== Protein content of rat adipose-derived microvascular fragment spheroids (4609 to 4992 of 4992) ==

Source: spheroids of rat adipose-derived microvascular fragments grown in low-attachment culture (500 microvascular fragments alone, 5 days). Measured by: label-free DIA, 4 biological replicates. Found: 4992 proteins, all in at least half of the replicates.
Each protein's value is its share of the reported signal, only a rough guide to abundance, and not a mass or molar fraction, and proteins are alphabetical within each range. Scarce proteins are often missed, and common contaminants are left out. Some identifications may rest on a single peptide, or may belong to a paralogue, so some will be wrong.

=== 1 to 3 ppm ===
Abcd1 – ATP-binding cassette sub-family D member 1 [D3ZHR2]
Abcg3l4 – ATP-binding cassette, subfamily G (WHITE), member 3-like 4 [Q498U1]
Abhd17c – Alpha/beta hydrolase domain-containing protein 17C [B5DFK7]
Abi2 – Abl-interactor 2 [A0A8I5ZLD3]
Actr3b – Actin related protein 3B [A0A8I6GL35]
Adi1 – Acireductone dioxygenase [Q562C9]
Agfg2 – ArfGAP with FG repeats 2 [A0A0G2K7G2]
Akap12 – A-kinase anchor protein 12 [Q5QD51]
Aldh5a1 – Succinate-semialdehyde dehydrogenase, mitochondrial [P51650]
Alg1 – ALG1, chitobiosyldiphosphodolichol beta-mannosyltransferase [D4A5S6]
Angel2 – Angel homolog 2 [F1LT13]
Ank1 – Ankyrin 1 [A0A8I5ZJ94]
Ankrd44 – Ankyrin repeat domain 44 [A0A8I6AGL0]
Ap4s1 – AP complex subunit sigma [A0A0G2K410]
Ap5z1 – Adaptor related protein complex 5 subunit zeta 1 [A0A0G2JYJ5]
Appl2 – DCC-interacting protein 13-beta [B4F779]
Arhgap45 – Rho GTPase activating protein 45 [A0A8I5ZKS6]
Arhgap5 – Rho GTPase activating protein 5 [A0A0G2K7N9]
Armc6 – Armadillo repeat containing 6 [B2RYL4]
Asah2 – Neutral ceramidase [Q91XT9]
Atf7 – Cyclic AMP-dependent transcription factor ATF-7 [G3V7X9]
Atg4c – Cysteine protease [A0A8I5ZXZ8]
Atp11b – Phospholipid-transporting ATPase [A0A8I6A6I4]
B4galt7 – Beta-1,4-galactosyltransferase [F7ETN7]
B4gat1 – Beta-1,4-glucuronyltransferase 1 [D3ZHA1]
Bcas3 – BCAS3, microtubule associated cell migration factor [A0A8I6GK77]
Bcl10 – B-cell lymphoma/leukemia 10 [Q9QYN5]
Bfar – Bifunctional apoptosis regulator [Q5PQN2]
Bltp3a – UHRF1 binding protein 1 [A0A8I6A3T8]
Bmp2 – Bone morphogenetic protein 2 [P49001]
Bod1l1 – Biorientation of chromosomes in cell division 1-like 1 [M0RC54]
Brap – BRCA1 associated protein [A0A8I5Y120]
Btnl9 – Butyrophilin-like 9 [M0R7E0]
C2 – Complement C2 [A0A8J8YKQ8]
C3h9orf78 – Similar to human chromosome 9 open reading frame 78 [A0A096MJX5]
Ccdc50 – Coiled-coil domain-containing protein 50 [Q810U0]
Ccdc91 – Coiled-coil domain-containing protein 91 [Q6AY97]
Cdc42se2 – CDC42 small effector protein 2 [A1L1K4]
Cdh6 – Cadherin-6 [P55280]
Cdk2ap1 – Cyclin-dependent kinase 2-associated protein [B0BN48]
Clcf1 – Cardiotrophin-like cytokine factor 1 [A0A8I6GGY9]
Clec14a – C-type lectin domain containing 14A [Q642B4]
Clk3 – Dual specificity protein kinase CLK3 [Q63117]
Cnnm3 – Metal transporter [D4ACK7]
Cnot11 – CCR4-NOT transcription complex subunit 11 [B0BNA9]
Cntn1 – Contactin-1 [Q63198]
Cog8 – Conserved oligomeric Golgi complex subunit 8 [B5DF86]
Cpn1 – Carboxypeptidase N catalytic chain [Q9EQV8]
Cpsf7 – Cleavage and polyadenylation specificity factor subunit 7 [Q5XI29]
Cpt1b – Carnitine O-palmitoyltransferase 1, muscle isoform [Q63704]
Crot – Peroxisomal carnitine O-octanoyltransferase [P11466]
Csgalnact2 – Hexosyltransferase [D4A5Z0]
Ctr9 – CTR9 homolog, Paf1/RNA polymerase II complex component [G3V897]
Ctu1 – Cytoplasmic tRNA 2-thiolation protein 1 [B1WBV0]
Cux1-ps1 – Protein CASP [A0A8I5ZR58]
Cwc27 – Spliceosome-associated protein CWC27 homolog [Q5XIB2]
Dennd2a – DENN domain containing 2A [D3ZLQ1]
Dffa – DNA fragmentation factor subunit alpha [A0A8I6ANF5]
Dido1 – Death inducer-obliterator 1 [A0A8I5ZXE0]
Dkk3 – Dickkopf WNT signaling pathway inhibitor 3 [B1H219]
Dnaaf2 – Protein kintoun [Q5FVL7]
Dnajc17 – DnaJ homolog subfamily C member 17 [D3ZSC8]
Dock4 – Dedicator of cytokinesis 4 [A0A8I5ZNR8]
Dok1 – Docking protein 1 [Q4QQV2]
Dtd2 – D-aminoacyl-tRNA deacylase [B0K034]
Dtx3l – E3 ubiquitin-protein ligase [D3Z8X6]
Dyrk1a – Dual specificity tyrosine-phosphorylation-regulated kinase 1A [Q63470]
Ebag9 – Receptor-binding cancer antigen expressed on SiSo cells [Q5PQP2]
Ehbp1 – EH domain binding protein 1 [F1LVX2]
Eif4ebp2 – Eukaryotic translation initiation factor 4E binding protein 2 [Q497A9]
Ell – Elongation factor for RNA polymerase II [A0A8I6A799]
Eloa – Elongin-A [Q63187]
Eml3 – EMAP like 3 [D4A4R1]
ENSRNOG00000064129 – EF-hand domain-containing protein [A0A8I6AT81]
ENSRNOG00000065875 – Uncharacterized protein [A0A8I6AVW0]
ENSRNOG00000067472 – Peroxisomal biogenesis factor 19 [A0A8I6AE36]
ENSRNOG00000070657 – SAYSvFN domain-containing protein [A0A8I6AIB5]
Epha2 – receptor protein-tyrosine kinase [D3ZBN3]
Ephx2 – Bifunctional epoxide hydrolase 2 [P80299]
Exosc1 – Exosome component 1 [M0RDC9]
Exosc3 – Ribosomal RNA-processing protein 40 [D3ZT51]
F3 – Tissue factor [P42533]
Fads3 – Fatty acid desaturase 3 [Q8K1P9]
Fam118a – Family with sequence similarity 118, member A [F7FDN4]
Fam168b – Myelin-associated neurite-outgrowth inhibitor [D4AEP3]
Fam177a1 – Family with sequence similarity 177, member A1 [A0A8I5Y661]
Fars2 – Phenylalanine--tRNA ligase, mitochondrial [Q6AYQ3]
Fbxo3 – F-box only protein 3 [D4ABP9]
Fchsd1 – FCH and double SH3 domains 1 [D4AD36]
Fgr – Tyrosine-protein kinase Fgr [Q6P6U0]
Fryl – FRY like transcription coactivator [A0A8I5ZTH4]
Gga2 – Golgi associated, gamma adaptin ear containing, ARF binding protein 2 [A0A8I6AE91]
Ghdc – GH3 domain containing [D3ZX06]
Gmpr2 – GMP reductase [Q5FVP6]
Gnl3 – Guanine nucleotide-binding protein-like 3 [Q811S9]
Golga1 – Golgin A1 [D4A6K4]
Gpsm1 – G-protein-signaling modulator 1 [Q9R080]
Gpx3 – Glutathione peroxidase 3 [P23764]
Gzmb – Granzyme B [P18291]
Helz2 – Helicase with zinc finger 2 [D4ADC2]
Hnrnph3 – Heterogeneous nuclear ribonucleoprotein H3 [D4ABK7]
Igf2 – Insulin-like growth factor 2 [P01346]
Igfbp3 – Insulin-like growth factor-binding protein 3 [P15473]
Ints9 – Integrator complex subunit 9 [F1M365]
Ireb2 – Iron-responsive element-binding protein 2 [Q62751]
Jmy – Junction mediating and regulatory protein, p53 cofactor [M0R8J3]
Kcnab2 – Voltage-gated potassium channel subunit beta-2 [P62483]
Kctd17 – Potassium channel tetramerization domain containing 17 [A0A8I6AKZ1]
Kidins220 – Kinase D-interacting substrate of 220 kDa [Q9EQG6]
Kif21a – Kinesin family member 21A [D3ZCG2]
Kif3b – Kinesin-like protein [D3ZI07]
Kxd1 – KxDL motif-containing protein 1 [Q5M853]
Lancl2 – LanC lantibiotic synthetase component C-like 2 (Bacterial) [Q68FQ9]
Lbh – Protein LBH [A0A0G2KAD4]
Lclat1 – Lysocardiolipin acyltransferase 1 [D3ZFF4]
Lcmt2 – tRNA wybutosine-synthesizing protein 4 [Q5XIA3]
Lmtk2 – Lemur tyrosine kinase 2 [D3ZBH5]
LOC100366030 – RCG37858-like [M0R7J6]
LOC102552326 – Late cornified envelope 1M [D3ZG26]
LOC500959 – Triosephosphate isomerase [A0A0G2JWU1]
Lrch4 – Leucine rich repeats and calponin homology domain containing 4 [E9PSW6]
Lysmd1 – LysM and putative peptidoglycan-binding domain-containing protein 1 [Q5HZA4]
Maea – E3 ubiquitin-protein transferase MAEA [Q5RKJ1]
Mast4 – non-specific serine/threonine protein kinase [A0A8I6AUJ4]
Mbd2 – Methyl-CpG binding domain protein 2 [D4A986]
Mblac2 – Metallo-beta-lactamase domain containing 2 [D4A249]
Mgat5 – Alpha-1,6-mannosylglycoprotein 6-beta-N-acetylglucosaminyltransferase A [Q08834]
Micall2 – MICAL-like protein 2 [D3ZEN0]
Mon1b – Vacuolar fusion protein MON1 homolog [A0A8I6G3S1]
Mrpl20 – Mitochondrial ribosomal protein L20 [B2GV62]
Mrps10 – Small ribosomal subunit protein uS10m [Q7TQ82]
Msra – Mitochondrial peptide methionine sulfoxide reductase [Q923M1]
Mthfd2l – Bifunctional methylenetetrahydrofolate dehydrogenase/cyclohydrolase 2, mitochondrial [D3ZUA0]
Mtmr1 – Phosphatidylinositol-3,5-bisphosphate 3-phosphatase [A0A8I5Y1D5]
Mtmr12 – Myotubularin-related protein 12 [Q5FVM6]
Mtmr2 – Phosphatidylinositol-3,5-bisphosphate 3-phosphatase [A0A8I5ZTB8]
Mtmr9 – Myotubularin related protein 9 [Q5XIN4]
Mtres1 – Mitochondrial transcription rescue factor 1 [A0A8I6A8Y4]
Myo18a – Unconventional myosin-XVIIIa [D3ZFD0]
Naa16 – N(alpha)-acetyltransferase 16, NatA auxiliary subunit [M0RC73]
Nat9 – N-acetyltransferase 9 [F7FH79]
Nav1 – Neuron navigator 1 [D4A5I4]
Ndor1 – NADPH-dependent diflavin oxidoreductase 1 [D4ABT4]
Nod1 – Nucleotide-binding oligomerization domain containing 1 [D4ADT7]
Numa1 – Nuclear mitotic apparatus protein 1 [F1LW91]
Nup153 – Nuclear pore complex protein Nup153 [P49791]
Nup188 – Nucleoporin 188 [F1LRC6]
Nup88 – Nuclear pore complex protein Nup88 [O08658]
Ogn – Osteoglycin [D3ZVB7]
Osbpl5 – Oxysterol-binding protein [A0A8I5ZU98]
Osmr – Oncostatin-M-specific receptor subunit beta [Q65Z14]
Otud4 – ubiquitinyl hydrolase 1 [F1M7Q7]
Pacs2 – Phosphofurin acidic cluster sorting protein 2 [D3ZJG4]
Paox – Polyamine oxidase [D3Z8W0]
Pcdh1 – Protocadherin 1 [A0A0G2K6T9]
Pde4dip – Myomegalin [Q9WUJ3]
Pex6 – Peroxisomal ATPase PEX6 [P54777]
Phf6 – PHD finger protein 6 [D3ZQV8]
Pik3cb – Phosphatidylinositol 4,5-bisphosphate 3-kinase catalytic subunit beta isoform [Q9Z1L0]
Plat – Tissue-type plasminogen activator [P19637]
Plscr4 – Phospholipid scramblase [G3V719]
Polr3f – DNA-directed RNA polymerase III subunit RPC6 [D3ZQ56]
Pop1 – POP1 homolog, ribonuclease P/MRP subunit [D4AE75]
Porcn – Porcupine O-acyltransferase [A0A8I5Y6B0]
Pou2f1 – POU domain, class 2, transcription factor 1 [P31503]
Ppp2r5b – Serine/threonine-protein phosphatase 2A 56 kDa regulatory subunit beta isoform [Q80W83]
Pqbp1 – Polyglutamine-binding protein 1 [Q6PCT5]
Prmt3 – Protein arginine N-methyltransferase 3 [O70467]
Prpf3 – U4/U6 small nuclear ribonucleoprotein Prp3 [A0A0G2JTI7]
Ptprm – protein-tyrosine-phosphatase [A0A0G2K8V0]
Pxk – PX domain-containing protein kinase-like protein [Q4FZZ1]
Pycr1 – Pyrroline-5-carboxylate reductase [D3ZXI0]
Pyurf – Protein preY, mitochondrial [Q5U1Z8]
Q505I4 – UPF0235 protein C15orf40 homolog
Q6AY72 – UPF0449 protein C19orf25 homolog
Qpctl – glutaminyl-peptide cyclotransferase [B5DFI7]
Rab4a – Ras-related protein Rab-4A [P05714]
Rabl3 – RAB, member of RAS oncogene family-like 3 [A0A8I6A072]
Rars2 – arginine--tRNA ligase [F7FFR1]
Rassf2 – Ras association domain-containing protein 2 [Q3B7D5]
Rbp2 – Retinol-binding protein 2 [P06768]
Rell1 – RELT-like 1 [B0BNL7]
Rfc2 – Replication factor C subunit 2 [Q641W4]
Rgs10 – Regulator of G-protein signaling 10 [P49806]
Rgs3 – Regulator of G-protein signaling 3 [P49797]
Riok2 – non-specific serine/threonine protein kinase [Q5I0I1]
Rpp38 – Ribonuclease P/MRP subunit p38 [Q497C2]
Rps4y2 – RNA-binding S4 domain-containing protein [D3ZX01]
Rtf1 – Rtf1, Paf1/RNA polymerase II complex component, homolog (S. cerevisiae) [A0A8I6AGX2]
Rxrb – Retinoic acid receptor RXR-beta [P49743]
Scoc – Short coiled-coil protein [Q5RJZ6]
Scyl3 – SCY1 like pseudokinase 3 [D3ZK09]
Sdhaf2 – Succinate dehydrogenase assembly factor 2, mitochondrial [Q5RJQ7]
Sec14l1 – SEC14-like lipid binding 1 [A0A8I5ZQG0]
Sec14l2 – SEC14-like protein 2 [Q99MS0]
Setd1a – SET domain containing 1A, histone lysine methyltransferase [A0A0G2K6T6]
Sfxn5 – Sideroflexin-5 [Q8CFD0]
Sgce – Epsilon-sarcoglycan [Q6YAT4]
Sike1 – Suppressor of IKBKE 1 [Q5FWT9]
Slc15a3 – Solute carrier family 15 member 3 [Q924V4]
Slc25a29 – Mitochondrial basic amino acids transporter [Q5HZE0]
Slc25a35 – Solute carrier family 25, member 35 [B0BNI6]
Slc25a51 – Mitochondrial nicotinamide adenine dinucleotide transporter SLC25A51 [Q52KK3]
Slc30a6 – Solute carrier family 30 member 6 [A0A8J8YBF1]
Slmap – Sarcolemmal membrane-associated protein [P0C219]
Smarcd2 – SWI/SNF-related matrix-associated actin-dependent regulator of chromatin subfamily D member 2 [O54772]
Smarce1 – SWI/SNF-related matrix-associated actin-dependent regulator of chromatin subfamily E member 1 [Q56A18]
Snrnp40 – Small nuclear ribonucleoprotein U5 subunit 40 [D4A944]
Snx11 – Sorting nexin 11 [D4A3W4]
Snx14 – Sorting nexin 14 [A0A8I5YBU7]
Snx16 – Sorting nexin-16 [P57769]
Sp3 – Sp3 transcription factor [A0A8I6A0B6]
Spast – Spastin [B2RYN7]
Spata5 – Spermatogenesis associated 5 [A0A8I6A2A6]
Stk11ip – Serine/threonine-protein kinase 11-interacting protein [A0A0G2K9H2]
Stk39 – STE20/SPS1-related proline-alanine-rich protein kinase [O88506]
Stk4 – non-specific serine/threonine protein kinase [A0A8I6A0F8]
Synrg – Synergin gamma [Q9JKC9]
Tax1bp1 – Tax1-binding protein 1 homolog [Q66HA4]
Tbc1d20 – TBC1 domain family, member 20 [Q6AXR1]
Tbc1d5 – TBC1 domain family, member 5 [A0A0G2K712]
Tbk1 – TANK-binding kinase 1 [D4A7D3]
Tcn2 – Transcobalamin-2 [Q9R0D6]
Tgfb1i1 – Transforming growth factor beta-1-induced transcript 1 protein [Q99PD6]
Tie1 – receptor protein-tyrosine kinase [B5DFD6]
Timmdc1 – Complex I assembly factor TIMMDC1, mitochondrial [Q6AY94]
Tlk2 – Tousled-like kinase 2 [A0A8I5ZZQ4]
Tmem222 – Transmembrane protein 222 [A0A8I6AIW6]
Tmem50a – Transmembrane protein 50A [A0A8I6GIQ1]
Tor2a – Torsin-2A [Q6AYR4]
Tox4 – TOX high mobility group box family member 4 [Q99PM1]
Tpst1 – Protein-tyrosine sulfotransferase 1 [Q3KR92]
Trim33 – RING-type E3 ubiquitin transferase [D3ZUK4]
Trmu – Mitochondrial tRNA-specific 2-thiouridylase 1 [B1WC37]
Ttc5 – Tetratricopeptide repeat protein 5 [Q5BK48]
Tusc3 – Tumor suppressor candidate 3 [Q6AY49]
Ubac1 – Ubiquitin-associated domain-containing protein 1 [Q5XIR9]
Ube2e1 – Ubiquitin-conjugating enzyme E2E 1 [F1M3L4]
Ube2f – NEDD8-conjugating enzyme UBE2F [Q5U203]
Ubr7 – Ubiquitin protein ligase E3 component n-recognin 7 [A0A8I5ZQV0]
Usp3 – Ubiquitin carboxyl-terminal hydrolase [A0A8I6A351]
Usp32 – ubiquitinyl hydrolase 1 [A0A8I6A5X2]
Usp39 – Ubiquitin specific peptidase 39 [B2GV41]
Usp8 – ubiquitinyl hydrolase 1 [D3ZN39]
Wdfy3 – WD repeat and FYVE domain containing 3 [A0A8I6A7K7]
Wdr37 – WD repeat domain 37 [A0A8I6AE33]
Wdr54 – WD repeat domain 54 [D3ZX63]
Xiap – E3 ubiquitin-protein ligase XIAP [Q9R0I6]
Xpo4 – Exportin 4 [D3ZQI6]
Xpr1 – Xenotropic and polytropic retrovirus receptor 1 [A0A8I6ABE7]
Xylb – Xylulose kinase [Q3MIF4]
Yy1 – Transcription factor YY1 [Q8CHJ4]
Zbtb7a – Zinc finger and BTB domain-containing protein 7A [Q9QZ48]
Zc3h4 – Zinc finger CCCH-type containing 4 [D3ZVW3]
Zfand6 – AN1-type zinc finger protein 6 [Q6DGF4]
Zfp428 – Zinc finger protein 428 [D4A7Q6]
Zftraf1 – Zinc finger TRAF-type-containing protein 1 [P0DW89]
Zfyve1 – Zinc finger FYVE-type containing 1 [D4A3T4]

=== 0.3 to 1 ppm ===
AABR07013086.1 – Glyceraldehyde 3-phosphate dehydrogenase catalytic domain-containing protein [F1LUI2]
Abca3 – Phospholipid-transporting ATPase ABCA3 [A0A0G2K1Q8]
Abcb10 – ATP binding cassette subfamily B member 10 [Q5FVL8]
Ackr1 – Atypical chemokine receptor 1 [A0A8I5ZL85]
Adam12 – ADAM metallopeptidase domain 12 [A0A8I6AGQ6]
Adat2 – tRNA-specific adenosine deaminase 2 [B0BMY9]
Adcy7 – Adenylate cyclase type 7 [F1LQT1]
Adgre1 – Adhesion G protein-coupled receptor E2 [Q5Y4N8]
Akap17a – A-kinase anchoring protein 17A [F1MAF2]
Alg10b – Dol-P-Glc:Glc(2)Man(9)GlcNAc(2)-PP-Dol alpha-1,2-glucosyltransferase [O88788]
Alpl – Alkaline phosphatase, tissue-nonspecific isozyme [P08289]
Amfr – Autocrine motility factor receptor [A0A0G2K437]
Aph1b – Gamma-secretase subunit APH-1 [A0A8J8XJD4]
Arl10 – ADP-ribosylation factor like GTPase 10 [A0A8I6AS90]
Atg101 – Autophagy-related protein 101 [Q6AY69]
B4galt3 – Beta-1,4-galactosyltransferase 3 [Q6P768]
Ccpg1 – Cell cycle progression 1 [A0A8I5ZKK0]
Cfap20 – Cilia- and flagella-associated protein 20 [Q499T7]
Chtopl1 – Chromatin target of PRMT1-like 1 [M0RDD7]
Col5a2 – Collagen type V alpha 2 chain [F1LQ00]
Cwc15 – Spliceosome-associated protein CWC15 homolog [Q5BJP2]
Dcaf5 – DDB1 and CUL4 associated factor 5 [G3V6K4]
Dis3l2 – DIS3-like exonuclease 2 [A0A0G2K6W6]
Dnajc16 – DnaJ homolog subfamily C member 16 [Q5FVM7]
Dnase1l1 – Deoxyribonuclease-1-like 1 [Q2QDE7]
Dock9 – Dedicator of cytokinesis protein 9 [Q63603]
Dolk – dolichol kinase [D3ZLM6]
Dph2 – 2-(3-amino-3-carboxypropyl)histidine synthase subunit 2 [Q568Y2]
Dst – Dystonin [A0A8I5ZQD4]
Echdc3 – Enoyl-CoA hydratase domain-containing protein 3, mitochondrial [Q3MIE0]
Efnb2 – Ephrin B2 [B2B9A9]
Efs – Embryonal Fyn-associated substrate [A0A8I6ANS3]
Endog – Endonuclease [Q3V5X8]
Engase – mannosyl-glycoprotein endo-beta-N-acetylglucosaminidase [D4AE03]
Ensa – Alpha-endosulfine [P60841]
ENSRNOG00000064986 – Kinesin motor domain-containing protein [A0A8I6A456]
ENSRNOG00000068353 – Transcription elongation factor SPT4 [A0A8I6GH96]
Esrra – Steroid hormone receptor ERR1 [Q5QJV7]
Fam219b – Family with sequence similarity 219, member B [A0A0G2JWV6]
Fez2 – Fasciculation and elongation protein zeta-2 [P97578]
Fnbp4 – Formin binding protein 4 [F1MAK1]
Focad – Focadhesin [F1LU27]
Gcc2 – GRIP and coiled-coil domain-containing protein 2 [D3ZZL9]
Gpc4 – Glypican 4 [Q642B0]
Gpn1 – GPN-loop GTPase [A0A8I6ATM7]
Grk5 – G protein-coupled receptor kinase 5 [Q62833]
Gtf3c4 – General transcription factor IIIC subunit 4 [A0A8I6AGY8]
Keap1 – Kelch-like ECH-associated protein 1 [P57790]
Kif1c – Kinesin-like protein KIF1C [O35787]
Las1l – LAS1-like (S. cerevisiae) [A0A096MJM8]
Leprotl1 – Leptin receptor overlapping transcript-like 1 [Q6PDU4]
Lox – Protein-lysine 6-oxidase [P16636]
Maco1 – Macoilin [Q4V7D3]
Mef2d – Myocyte-specific enhancer factor 2D [O89038]
Meis1 – Meis homeobox 1 [D4A2T5]
Mideas – Mitotic deacetylase associated SANT domain protein [D4ACA6]
Ncor2 – Nuclear receptor co-repressor 2 [A0A0G2JU91]
Nfat5 – Nuclear factor of activated T-cells 5 [D3ZGB1]
Nfkbib – NF-kappa-B inhibitor beta [Q9JIA3]
Nop2 – NOP2 nucleolar protein [D4ACW1]
Pank2 – Pantothenate kinase 2 [F1LT70]
Pank4 – 4'-phosphopantetheine phosphatase [Q923S8]
Polr3a – DNA-directed RNA polymerase subunit [E9PTB6]
Ppp4r3b – Protein phosphatase 4, regulatory subunit 3B [D3ZCR4]
Prpf6 – Pre-mRNA-processing factor 6 [A1A5S1]
Prrc2b – Proline-rich coiled-coil 2B [D3ZZ51]
Ptk2b – Protein-tyrosine kinase 2-beta [P70600]
Rabepk – Rab9 effector protein with kelch motifs [Q4V8F4]
Rbck1 – RanBP-type and C3HC4-type zinc finger-containing protein 1 [Q62921]
Rhoq – Rho-related GTP-binding protein RhoQ [Q9JJL4]
Rin1 – Ras and Rab interactor 1 [P97680]
Rnf214 – Ring finger protein 214 [A0A8I6AH44]
Rpp25l – Ribonuclease P/MRP subunit p25 like [B0BMX6]
Rrp1 – Ribosomal RNA processing 1 [Q5M9F3]
Rtkn – Rhotekin [Q6V7V2]
Sbno1 – Protein strawberry notch homolog 1 [Q5BJL5]
Secisbp2l – SECIS binding protein 2-like [A0A8I6GIQ2]
Sgcb – Beta-sarcoglycan [D4A5E5]
Slc2a13 – Proton myo-inositol cotransporter [Q921A2]
Slc39a10 – Solute carrier family 39 member 10 [A0A1W2Q626]
Slc7a6os – Probable RNA polymerase II nuclear localization protein SLC7A6OS [G3V8N8]
Smg8 – Nonsense-mediated mRNA decay factor SMG8 [D3ZQ80]
Smim11 – Small integral membrane protein 11A [A0A8I6A6D4]
Snx33 – Sorting nexin [D4A3X7]
Sowahc – Sosondowah ankyrin repeat domain family member C [A0A8I5ZZT6]
Sp100 – SP100 nuclear antigen [A0A8I6GKN6]
Spg11 – SPG11 vesicle trafficking associated, spatacsin [A0A0G2JZP7]
Ssh3 – Protein phosphatase Slingshot homolog 3 [Q5XIS1]
St6galnac4 – ST6 N-acetylgalactosaminide alpha-2,6-sialyltransferase 4 [A0A8I6AHG2]
Stat5b – Signal transducer and activator of transcription 5B [P52632]
Tarbp2 – RISC-loading complex subunit TARBP2 [Q3SWU0]
Thap1 – THAP domain-containing protein 1 [Q5U208]
Tmed8 – Transmembrane p24 trafficking protein family member 8 [A0A8I5ZNC2]
Tmem179b – Transmembrane protein 179B [A0A8I6AC18]
Trio – Triple functional domain protein [F1M0Z1]
Tubgcp4 – Gamma-tubulin complex component [A0A8I6GK03]
Txlng – Taxilin gamma [A0A0G2QC39]
Txnl4b – Thioredoxin-like protein [Q5FVI5]
Uros – uroporphyrinogen-III synthase [Q5XIF2]
Usp11 – Ubiquitin carboxyl-terminal hydrolase 11 [Q5D006]
Usp16 – Ubiquitin carboxyl-terminal hydrolase 16 [Q2KJ09]
Usp30 – Ubiquitin carboxyl-terminal hydrolase 30 [D3ZPG5]
Vamp4 – Vesicle-associated membrane protein 4 [A0A096MJ99]
Vps33b – Vacuolar protein sorting-associated protein 33B [Q63616]
Wdfy2 – WD repeat and FYVE domain containing 2 [A0A0G2K8S4]
Wdr7 – WD repeat-containing protein 7 [Q9ERH3]
Wdr89 – WD repeat-containing protein 89 [Q5FVP5]
Yaf2 – YY1 associated factor 2 [D3ZII7]
Zfand1 – Zinc finger AN1-type containing 1 [D3ZQI4]
Zfp787 – Zinc finger protein 787 [D3ZDN6]
Znrf2 – Zinc and ring finger 2 [M0RBD9]
Zzef1 – Zinc finger ZZ-type and EF-hand domain containing 1 [D3ZG78]

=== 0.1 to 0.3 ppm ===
Abhd1 – Protein ABHD1 [Q5RK23]
Arhgef18 – Rho/Rac guanine nucleotide exchange factor 18 [A0A8I6ALJ4]
Fbxo22 – F-box protein 22 [F7EM85]
Ganc – Glucosidase, alpha [D4A7G5]
Med29 – Mediator of RNA polymerase II transcription subunit 29 [D4A108]
Mmab – Metabolism of cobalamin associated B [A0A8I5ZM23]
Nat10 – RNA cytidine acetyltransferase [G3V752]
Nus1 – ditrans,polycis-polyprenyl diphosphate synthase [(2E,6E)-farnesyldiphosphate specific] [D3ZFM4]
Plcd3 – Phosphoinositide phospholipase C [D4A978]
Sirt1 – NAD-dependent protein deacetylase sirtuin-1 [A0A0G2JZ79]
Tnfrsf22 – Tumor necrosis factor receptor superfamily, member 22 [A0A8I5ZU03]
Tpk1 – Thiamine pyrophosphokinase [B5DEJ6]
Tsc1 – Hamartin [Q9Z136]
Zfr – Zinc finger RNA-binding protein [Q562A2]